Protein abundance in Vero C1008 African green monkey kidney cells exposed to SARS-CoV-2 variants [1-235 of 3532]

Vero cells are a kidney epithelial line from the African green monkey. They cannot make type I interferon, which makes them a standard host for growing SARS-CoV-2. Here the cells were exposed to live virus of the epsilon variant (B.1.429, which carries the spike mutation L452R) or to a non-epsilon variant, and whole-cell lysates were profiled. Peptides were matched against human protein sequences, so proteins appear under their human gene names, and viral proteins were not searched for.

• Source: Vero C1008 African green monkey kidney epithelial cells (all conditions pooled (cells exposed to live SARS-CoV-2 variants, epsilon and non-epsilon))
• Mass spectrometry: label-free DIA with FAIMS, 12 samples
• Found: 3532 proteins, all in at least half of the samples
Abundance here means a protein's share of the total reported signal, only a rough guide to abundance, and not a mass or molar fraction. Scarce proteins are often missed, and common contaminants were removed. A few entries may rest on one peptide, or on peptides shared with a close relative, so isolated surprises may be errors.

Histone H2B type 1-K (H2BC12/H2BC11/H2BC17/…): 5.3%; Profilin-1 (PFN1): 2.5%; Galectin-1 (LGALS1): 2.4%; Histone H2A type 1-B/E (H2AC4/H2AC11/H2AC7/…): 2.2%; Actin, cytoplasmic 1 (ACTB/ACTG1): 1.9%; Large ribosomal subunit protein P2 (RPLP2): 1.9%; Histone H4 (H4C1): 1.5%; Pyruvate kinase PKM (PKM): 1.4%; Tubulin alpha-4A chain (TUBA4A/TUBA1C): 1.3%; Histone H2A type 2-B (H2AC21): 1.3%; Glyceraldehyde-3-phosphate dehydrogenase (GAPDH): 1.3%; Keratin, type II cytoskeletal 8 (KRT8): 1.3%; Tubulin alpha-1C chain (TUBA1C): 1.1%; Phosphoglycerate kinase 1 (PGK1): 1%; Vimentin (VIM): 1%; Platelet-activating factor acetylhydrolase IB subunit alpha2 (PAFAH1B2): 0.85%; Alpha-enolase (ENO1): 0.82%; Protein disulfide-isomerase A6 (PDIA6): 0.8%; Tubulin beta chain (TUBB): 0.77%; Translationally-controlled tumor protein (TPT1): 0.72%; Heterogeneous nuclear ribonucleoproteins C1/C2 (HNRNPC): 0.71%; Protein disulfide-isomerase (P4HB): 0.67%; ATP synthase F(1) complex subunit alpha, mitochondrial (ATP5F1A): 0.64%; Annexin A2 (ANXA2): 0.64%; ATP synthase F(1) complex subunit beta, mitochondrial (ATP5F1B): 0.56%; Glutathione S-transferase P (GSTP1): 0.51%; Heterogeneous nuclear ribonucleoprotein H (HNRNPH1/HNRNPF): 0.5%; Malate dehydrogenase, mitochondrial (MDH2): 0.5%; Elongation factor 1-alpha 1 (EEF1A1/EEF1A2): 0.5%.
Heat shock protein HSP 90-alpha (HSP90AA1/HSP90AB1): 0.45%; Small ribosomal subunit protein eS8 (RPS8): 0.44%; Heat shock cognate 71 kDa protein (HSPA8/HSPA2): 0.42%; Triosephosphate isomerase (TPI1): 0.38%; Histone H1.4 (H1-4/H1-2): 0.38%; Heat shock protein beta-1 (HSPB1): 0.37%; ATP-dependent RNA helicase DDX39A (DDX39A/DDX39B): 0.37%; Endoplasmin (HSP90B1): 0.36%; Small ribosomal subunit protein uS2 (RPSA): 0.33%; Plectin (PLEC): 0.33%; Fatty acid synthase (FASN): 0.32%; Annexin A4 (ANXA4): 0.32%; Macrophage migration inhibitory factor (MIF): 0.32%; L-lactate dehydrogenase A chain (LDHA): 0.31%; Peptidyl-prolyl cis-trans isomerase A (PPIA): 0.3%; Large ribosomal subunit protein uL4 (RPL4): 0.3%; 60 kDa heat shock protein, mitochondrial (HSPD1): 0.3%; Endoplasmic reticulum chaperone BiP (HSPA5): 0.29%; Filamin-A (FLNA): 0.29%; Poly(rC)-binding protein 1 (PCBP1): 0.29%; Nucleolin (NCL): 0.28%; Cleavage and polyadenylation specificity factor subunit 5 (NUDT21): 0.28%; 14-3-3 protein zeta/delta (YWHAZ): 0.27%; Small ribosomal subunit protein uS9 (RPS16): 0.27%; 10 kDa heat shock protein, mitochondrial (HSPE1): 0.27%; Phosphoglycerate mutase 1 (PGAM1): 0.27%; Elongation factor 2 (EEF2): 0.26%; Large ribosomal subunit protein P1 (RPLP1): 0.26%; Aldo-keto reductase family 1 member B1 (AKR1B1): 0.26%.
Small ribosomal subunit protein uS3 (RPS3): 0.25%; Clathrin heavy chain 1 (CLTC): 0.25%; Glutathione hydrolase 1 proenzyme (GGT1): 0.25%; Heterogeneous nuclear ribonucleoprotein M (HNRNPM): 0.24%; Ras GTPase-activating-like protein IQGAP1 (IQGAP1): 0.24%; Ubiquitin-ribosomal protein eS31 fusion protein (RPS27A): 0.23%; Heterogeneous nuclear ribonucleoprotein K (HNRNPK): 0.23%; Neuroblast differentiation-associated protein AHNAK (AHNAK): 0.23%; Small ribosomal subunit protein RACK1 (RACK1): 0.22%; Large ribosomal subunit protein uL30 (RPL7): 0.22%; Calmodulin-1 (CALM1/CALM2/CALM3): 0.22%; Stress-70 protein, mitochondrial (HSPA9): 0.22%; Putative annexin A2-like protein (ANXA2P2/ANXA2): 0.22%; Peroxiredoxin-1 (PRDX1): 0.21%; Small ribosomal subunit protein eS12 (RPS12): 0.21%; Heterogeneous nuclear ribonucleoprotein U (HNRNPU): 0.21%; Large ribosomal subunit protein uL15 (RPL27A): 0.21%; Serpin H1 (SERPINH1): 0.21%; Calnexin (CANX): 0.2%; Aldehyde dehydrogenase 1A1 (ALDH1A1): 0.2%; Small ribosomal subunit protein uS17 (RPS11): 0.2%; Annexin A5 (ANXA5): 0.2%; 14-3-3 protein epsilon (YWHAE): 0.2%; Filamin-C (FLNC): 0.19%; Heterogeneous nuclear ribonucleoproteins A2/B1 (HNRNPA2B1): 0.19%; Heat shock protein HSP 90-beta (HSP90AB1/HSP90AB3P): 0.18%; Myosin-9 (MYH9): 0.18%; Prohibitin 1 (PHB1): 0.18%; Heat shock 70 kDa protein 1A (HSPA1A/HSPA1B): 0.18%.
Prelamin-A/C (LMNA): 0.17%; Actin, gamma-enteric smooth muscle (ACTG2): 0.17%; Microtubule-associated protein 4 (MAP4): 0.17%; Small ribosomal subunit protein eS28 (RPS28): 0.17%; Non-selective voltage-gated ion channel VDAC2 (VDAC2): 0.17%; Transketolase (TKT): 0.17%; Peptidyl-prolyl cis-trans isomerase B (PPIB): 0.17%; Protein disulfide-isomerase A4 (PDIA4): 0.16%; Poly(U)-binding-splicing factor PUF60 (PUF60): 0.16%; Protein disulfide-isomerase A3 (PDIA3): 0.16%; Citrate synthase, mitochondrial (CS): 0.16%; Neutral alpha-glucosidase AB (GANAB): 0.16%; Small ribosomal subunit protein uS7 (RPS5): 0.16%; Proteasome subunit alpha type-4 (PSMA4): 0.16%; Transitional endoplasmic reticulum ATPase (VCP): 0.16%; DNA replication licensing factor MCM5 (MCM5): 0.15%; Prosaposin (PSAP): 0.15%; Heterogeneous nuclear ribonucleoprotein F (HNRNPF): 0.15%; Polyadenylate-binding protein 1 (PABPC1/PABPC3): 0.15%; X-ray repair cross-complementing protein 5 (XRCC5): 0.15%; Annexin A1 (ANXA1): 0.15%; Fumarate hydratase, mitochondrial (FH): 0.15%; Small ribosomal subunit protein uS5 (RPS2): 0.14%; Calreticulin (CALR): 0.14%; Glutamate dehydrogenase 1, mitochondrial (GLUD1): 0.14%; Creatine kinase B-type (CKB): 0.14%; Actin-related protein 3 (ACTR3): 0.14%; Non-selective voltage-gated ion channel VDAC1 (VDAC1): 0.14%; Heat shock protein 105 kDa (HSPH1): 0.13%.
Aspartate aminotransferase, mitochondrial (GOT2): 0.13%; Multifunctional protein CAD (CAD): 0.13%; Large ribosomal subunit protein uL5 (RPL11): 0.13%; Serine/arginine-rich splicing factor 3 (SRSF3): 0.13%; Prohibitin-2 (PHB2): 0.13%; Tubulin alpha-1A chain (TUBA1A): 0.13%; Leucine-rich repeat-containing protein 59 (LRRC59): 0.13%; Small ribosomal subunit protein uS13 (RPS18): 0.13%; T-complex protein 1 subunit alpha (TCP1): 0.13%; Peroxiredoxin-5, mitochondrial (PRDX5): 0.12%; Cofilin-1 (CFL1): 0.12%; Small ribosomal subunit protein eS4, X isoform (RPS4X): 0.12%; T-complex protein 1 subunit beta (CCT2): 0.12%; Beta-actin-like protein 2 (ACTBL2): 0.12%; Beta-enolase (ENO3): 0.12%; Poly(rC)-binding protein 2 (PCBP2): 0.12%; Heat shock 70 kDa protein 1-like (HSPA1L): 0.12%; Ubiquitin-like modifier-activating enzyme 1 (UBA1): 0.12%; Calponin-3 (CNN3): 0.12%; Dolichyl-diphosphooligosaccharide--protein glycosyltransferase subunit 1 (RPN1): 0.12%; Endoplasmic reticulum resident protein 29 (ERP29): 0.11%; Splicing factor, proline- and glutamine-rich (SFPQ): 0.11%; Malate dehydrogenase, cytoplasmic (MDH1): 0.11%; Large ribosomal subunit protein uL18 (RPL5): 0.11%; Large ribosomal subunit protein uL10 (RPLP0/RPLP0P6): 0.11%; T-complex protein 1 subunit epsilon (CCT5): 0.11%; Lamina-associated polypeptide 2, isoforms beta/gamma (TMPO): 0.11%; Biognosys: 0.11%; Small ribosomal subunit protein uS4 (RPS9): 0.11%.
Spectrin alpha chain, non-erythrocytic 1 (SPTAN1): 0.11%; Chloride intracellular channel protein 1 (CLIC1): 0.11%; Tubulin beta-4A chain (TUBB4A/TUBB/TUBB4B/…): 0.11%; Protein S100-A4 (S100A4): 0.1%; Peroxiredoxin-6 (PRDX6): 0.1%; Peroxiredoxin-2 (PRDX2/PRDX1): 0.1%; Isocitrate dehydrogenase [NADP], mitochondrial (IDH2): 0.1%; Polypyrimidine tract-binding protein 1 (PTBP1): 0.1%; Puromycin-sensitive aminopeptidase (NPEPPS): 0.1%; Core histone macro-H2A.1 (MACROH2A1/MACROH2A2): 0.099%; Protein S100-A1 (S100A1): 0.097%; Hepatoma-derived growth factor (HDGF): 0.096%; Heterogeneous nuclear ribonucleoprotein Q (SYNCRIP): 0.096%; X-ray repair cross-complementing protein 6 (XRCC6): 0.095%; Keratin, type I cytoskeletal 18 (KRT18): 0.095%; Large ribosomal subunit protein eL43 (RPL37A): 0.095%; Large ribosomal subunit protein uL13 (RPL13A): 0.095%; Cullin-associated NEDD8-dissociated protein 1 (CAND1): 0.094%; Epiplakin (EPPK1/PLEC): 0.094%; Proliferation-associated protein 2G4 (PA2G4): 0.094%; Large ribosomal subunit protein uL6 (RPL9): 0.094%; T-complex protein 1 subunit gamma (CCT3): 0.093%; ATP-dependent RNA helicase DDX3X (DDX3X): 0.093%; Large ribosomal subunit protein eL8 (RPL7A): 0.093%; Putative protein FAM10A4 (ST13P4): 0.093%; Small ribosomal subunit protein eS1 (RPS3A): 0.092%; Heat shock 70 kDa protein 4 (HSPA4): 0.091%; Carbonic anhydrase 2 (CA2): 0.091%; Serine/arginine-rich splicing factor 1 (SRSF1): 0.091%.
Aldo-keto reductase family 1 member A1 (AKR1A1): 0.09%; Ras-related protein Rab-11B (RAB11B): 0.089%; Alpha-centractin (ACTR1A): 0.088%; Adenylate kinase 2, mitochondrial (AK2): 0.088%; Protein ERGIC-53 (LMAN1): 0.087%; F-actin-capping protein subunit alpha-1 (CAPZA1): 0.087%; Importin subunit beta-1 (KPNB1): 0.087%; Alpha-actinin-4 (ACTN4): 0.087%; Nucleophosmin (NPM1): 0.086%; Thioredoxin-dependent peroxide reductase, mitochondrial (PRDX3): 0.086%; GTP-binding nuclear protein Ran (RAN): 0.086%; Calcineurin B homologous protein 1 (CHP1): 0.086%; T-complex protein 1 subunit theta (CCT8): 0.085%; Transgelin-2 (TAGLN2): 0.084%; Elongation factor 1-delta (EEF1D): 0.084%; PRA1 family protein 3 (ARL6IP5): 0.084%; Paraspeckle component 1 (PSPC1): 0.083%; Fructose-bisphosphate aldolase C (ALDOC): 0.083%; ATP-dependent RNA helicase DDX1 (DDX1): 0.082%; Ras-related protein Rab-7a (RAB7A): 0.081%; Carbonyl reductase [NADPH] 1 (CBR1): 0.081%; Vigilin (HDLBP): 0.081%; Apoptotic chromatin condensation inducer in the nucleus (ACIN1): 0.08%; ATP-citrate synthase (ACLY): 0.08%; Signal transducer and activator of transcription 1-alpha/beta (STAT1): 0.079%; Fructose-bisphosphate aldolase A (ALDOA): 0.078%; ATP synthase F(0) complex subunit g, mitochondrial (ATP5MG): 0.078%; 26S proteasome non-ATPase regulatory subunit 11 (PSMD11): 0.077%; Coatomer subunit alpha (COPA): 0.076%.
Legumain (LGMN): 0.076%; Nucleolar RNA helicase 2 (DDX21): 0.076%; Dihydropyrimidinase-related protein 2 (DPYSL2): 0.075%; Nucleosome assembly protein 1-like 1 (NAP1L1): 0.075%; Protein CutA (CUTA): 0.075%; D-dopachrome decarboxylase (DDT): 0.075%; Small ribosomal subunit protein uS8 (RPS15A): 0.075%; T-complex protein 1 subunit zeta (CCT6A): 0.075%; Annexin A6 (ANXA6): 0.074%; Signal recognition particle 14 kDa protein (SRP14): 0.073%; Heterogeneous nuclear ribonucleoprotein R (HNRNPR): 0.073%; Large ribosomal subunit protein eL30 (RPL30): 0.072%; Leucine-rich PPR motif-containing protein, mitochondrial (LRPPRC): 0.071%; WD repeat-containing protein 1 (WDR1): 0.071%; Ubiquitin carboxyl-terminal hydrolase 14 (USP14): 0.07%; Elongation factor 1-beta (EEF1B2): 0.07%; Apoptosis-inducing factor 1, mitochondrial (AIFM1): 0.07%; NADH-cytochrome b5 reductase 3 (CYB5R3): 0.07%; Protein-glutamine gamma-glutamyltransferase 2 (TGM2): 0.07%; Aldehyde dehydrogenase, mitochondrial (ALDH2): 0.07%; Dolichyl-diphosphooligosaccharide--protein glycosyltransferase subunit 2 (RPN2): 0.069%; Ubiquitin-like protein NEDD8 (NEDD8): 0.069%; Prostaglandin E synthase 3 (PTGES3): 0.069%; Sequestosome-1 (SQSTM1): 0.069%; Transcription intermediary factor 1-beta (TRIM28): 0.068%; Vinculin (VCL): 0.068%; Cyclin-dependent kinase 6 (CDK6): 0.068%; Proliferating cell nuclear antigen (PCNA): 0.068%; UDP-glucose 6-dehydrogenase (UGDH): 0.067%.
Small ribosomal subunit protein uS15 (RPS13): 0.067%; Clathrin heavy chain 2 (CLTCL1/CLTC): 0.067%; Cytoplasmic dynein 1 heavy chain 1 (DYNC1H1): 0.067%.

Core histones, profilin-1, galectin-1, actin and ribosomal stalk protein P2 lead the list, with glycolytic enzymes (PKM, GAPDH, PGK1, ENO1, TPI1, LDHA), tubulins and ER chaperones close behind, as expected for a cultured cell line. Both keratin 8 and vimentin are high, a combination common in kidney epithelial lines grown in culture. Because the search used human sequences, monkey proteins whose peptides differ from the human versions may be under-detected or grouped with close human paralogues.